# Free fatty acids and lipid mediators in normal human thyroid tissue (reversed-phase LC-MS, negative mode)

Normal thyroid tissue removed at surgery from patients with oncocytic (Hürthle cell) thyroid tumors was frozen, homogenized and extracted with methanol. Negative-mode reversed-phase LC-MS measures free fatty acids, oxylipins, bile acids and other anionic lipophilic metabolites.

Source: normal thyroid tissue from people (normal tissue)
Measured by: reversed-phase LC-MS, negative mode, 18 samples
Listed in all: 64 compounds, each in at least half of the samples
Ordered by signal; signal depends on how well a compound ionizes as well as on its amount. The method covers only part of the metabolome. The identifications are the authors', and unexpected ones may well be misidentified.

1. Stearic acid
2. Arachidonic acid
3. Palmitic acid
4. Linoleic acid
5. Oleic acid
6. Eicosatrienoic acid
7. Docosahexaenoic acid
8. Myristic acid
9. Palmitoleic acid
10. Eicosapentaenoic acid
11. Docosapentaenoic acid
12. Dodecanedioic acid
13. 17-Methylstearic acid
14. Undecanedioic acid
15. Arachidic acid
16. Hexose
17. Adrenic acid
18. gamma-Linolenic acid
19. Pentadecanoic acid
20. Tetradecanedioic acid
21. Heptadecanoic acid
22. alpha-Linolenic acid
23. Sebacic acid
24. Theophylline  seen in 13 of 18
25. 16-Hydroxypalmitic acid
26. 13-Docosenoic acid
27. Nervonic acid
28. Eicosenoic acid
29. Hexadecanedioic acid
30. Eicosadienoic acid
31. Azelaic acid
32. 2-Hydroxyhexadecanoic acid
33. 13-HODE
34. 9-cis-Retinoic acid
35. Oxypurinol
36. Nonadecanoic acid
37. 12-HETE or 8-HETE
38. Phenylacetylglutamine
39. Lauric acid
40. 9,10-DiHOME
41. 3-Oxooctadecanoic acid
42. 3-Hydroxydecanoic acid
43. Cholic acid
44. Glycochenodeoxycholic acid  seen in 14 of 18
45. Myristoleic acid
46. Capric acid
47. 3-Hydroxyoctanoic acid
48. Levulinic acid
49. 15-HETE
50. Salicylic acid
51. Glycocholic acid  seen in 14 of 18
52. Hydrochlorothiazide  seen in 14 of 18
53. Glycodeoxycholic acid  seen in 11 of 18
54. 3-Methyladipic acid
55. 4-Hydroxystyrene  seen in 11 of 18
56. Deoxycholic acid  seen in 16 of 18
57. Eicosanedioic acid
58. 11-HETE
59. Warfarin
60. 3-Hydroxyhexanoic acid
61. 2-Aminooctanoic acid  seen in 9 of 18
62. Mandelic acid
63. Ribothymidine  seen in 9 of 18
64. Phenyllactic acid  seen in 13 of 18

Stearic, palmitic and arachidonic acids are the most intense free fatty acids. Hydrochlorothiazide and warfarin are likely patient medications.